Mus musculus Klhl6, Kelch-like protein 6 [Q6V595]

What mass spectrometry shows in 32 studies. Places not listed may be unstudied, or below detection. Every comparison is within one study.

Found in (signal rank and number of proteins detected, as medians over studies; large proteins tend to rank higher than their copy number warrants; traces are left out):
- marginal zone B cells | no. 1800 of 4900 (1 study)
- splenic marginal zone B cells | no. 1800 of 4900 (1 study)
- naive CD4+ T cells | no. 2200 of 4500 (1 study)
- activated splenocytes | no. 2700 of 5000 (1 study)
- activated CD4+ T cells | no. 2700 of 4800 (1 study)
- T-cell blasts | no. 2600 of 4100 (1 study)
- bone marrow neutrophils | no. 2700 of 4200 (1 study)
- microglia | no. 3500 of 7400 (3 studies, 2600 to 5100)
- B cells | no. 3700 of 6800 (2 studies, 3200 to 4200)
- CD4+ T cells | no. 3900 of 6600 (4 studies, 2900 to 5100)
- cytotoxic T cells | no. 4100 of 6300 (2 studies, 4000 to 4200)
- Th2 cells | no. 4600 of 7200 (1 study)
- cultured microglia | no. 4600 of 7000 (1 study)
- CD8+ T cells | no. 4600 of 6800 (5 studies, 2200 to 5200)
- hematopoietic progenitor cells | no. 4600 of 6600 (1 study)
- blood progenitor cells | no. 5200 of 8300 (1 study)
- lymph node T cells | no. 4800 of 7000 (1 study)
- spinal cord macrophages | no. 5600 of 8400 (1 study)

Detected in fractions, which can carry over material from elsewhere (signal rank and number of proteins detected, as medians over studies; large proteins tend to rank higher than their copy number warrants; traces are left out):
- T-cell blasts, exosomes | no. 420 of 3100 (1 study)

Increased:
- TLR9 ligand added vs none, in wild-type B cells stimulated with anti-IgM and anti-CD40 — splenic CD23+ B cells from mice, purified and stimulated in vitro — 1.8-fold (n=4)
- TLR9 ligand added vs none, in Rock1 knockout B cells stimulated with anti-IgM and anti-CD40 — splenic CD23+ B cells from mice, purified and stimulated in vitro — 1.9-fold (n=4)
- anti-CD40 + IL-4 (40 h) vs naive — B cells purified from lymph nodes of adult C57BL/6 mice — 1.6-fold (n=3)
- CD3/CD28 stimulation for 48 h vs not stimulated, Foxk1 knockout — CD8+ T cells from wild-type mice — 1.5-fold (n=4)
- IL-4 and IL-33 vs untreated — cultured primary mouse mast cells — quantified only in IL-4 + IL-33 (n=4)
- IgE, IL-4 and IL-33 vs untreated — cultured primary mouse mast cells — quantified only in IgE + IL-4 + IL-33 (n=4)

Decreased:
- Eif4a1 knockout vs wild type — splenic B cells from Cd23-cre mice activated for 24 h on CD40L-expressing feeder cells with IL-4 — 2.8-fold (n=3)
- CD3/CD28 activation for 24 h vs non-stimulated, empty vector — primary CD4+ T cells from mice transduced with an empty vector — 2.5-fold (n=4)
- CD3/CD28 activation for 48 h vs non-stimulated, empty vector — primary CD4+ T cells from mice transduced with an empty vector — 2.4-fold (n=4)
- Usp30 knockout vs wild type, IL-2 maintained — in vitro activated cytotoxic T lymphocytes from mouse, maintained in IL-2 — 1.7-fold (n=4)
- Usp30 knockout vs wild type, both restimulated with anti-CD3 for 4.5 h — in vitro activated cytotoxic T lymphocytes from mouse, maintained in IL-2 — 2.1-fold (n=4)
- LPS (24 h) vs untreated, in wild type cells — immortalized adult-derived mouse microglial (IMG) cells — 2.3-fold (n=3)
- LPS (24 h) vs untreated, in Kdm5b knockout cells — immortalized adult-derived mouse microglial (IMG) cells — 2.1-fold (n=3)
- Slc6a6 (TauT) knockout vs wild type — Lin-negative leukemia stem cells sorted from spleens of leukemic mice — 1.6-fold (n=5)

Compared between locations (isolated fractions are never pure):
- exosomes vs parental cell lysate — Mus musculus T-cell blasts — 53-fold higher (n=3)
- TIS vs parental cell lysate — Mus musculus T-cell blasts — 14-fold higher (n=3)
- exosomes vs parental cell lysate — Mus musculus T-cell blasts — 19-fold higher (n=3)